== WDR5 – WD repeat domain 5 in Equus caballus [A0A9L0T330] ==

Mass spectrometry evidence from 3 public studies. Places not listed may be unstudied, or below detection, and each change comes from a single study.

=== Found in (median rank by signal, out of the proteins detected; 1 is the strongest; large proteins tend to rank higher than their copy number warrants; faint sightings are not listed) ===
• articular cartilage	rank 1600 of 3000 (1 study)
• superficial digital flexor tendon	rank 2000 of 4600 (1 study)
• common digital extensor tendon	rank 2100 of 3800 (1 study)
• myofibroblasts	rank 2100 of 3200 (1 study)
• deep digital flexor tendon	rank 2500 of 3900 (1 study)